# PF3D7_1344100, Oxidation resistance protein 1 in Plasmodium falciparum [C0H5G9]

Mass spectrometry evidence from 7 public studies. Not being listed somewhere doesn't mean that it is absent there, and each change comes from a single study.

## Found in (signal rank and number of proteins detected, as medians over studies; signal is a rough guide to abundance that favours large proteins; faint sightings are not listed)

stage V gametocytes  rank 630 of 2300 (1 study)
asexual blood stage (Plasmodium falciparum with Homo sapiens)  rank 1800 of 5900 (1 study)
cultured cells  rank 1600 of 3800 (2 studies, 1300 to 2000)
gametocytes  rank 2900 of 4300 (1 study)

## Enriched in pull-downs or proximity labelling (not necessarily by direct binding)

streptavidin pull-downs from Plasmodium falciparum PfPhIL1-BirA-GFP blood-stage parasites vs streptavidin pull-downs from Plasmodium falciparum 3D7 blood-stage parasites | PhIL1-BirA-GFP with biotin vs wild-type 3D7 with biotin | 3.8× (n=2)
streptavidin pull-downs from Plasmodium falciparum 3D7-iGP stage III gametocytes grown in human erythrocytes | SPM3-BirA*-GFP pull-down vs parental control pull-down | 2× (n=3)
streptavidin pull-downs from schizont-stage Plasmodium falciparum NF54 parasites cultured in human erythrocytes | PfSAMS-GFP-BirA pull-down vs wild-type NF54 control pull-down | quantified only in PfSAMS BioID (n=3)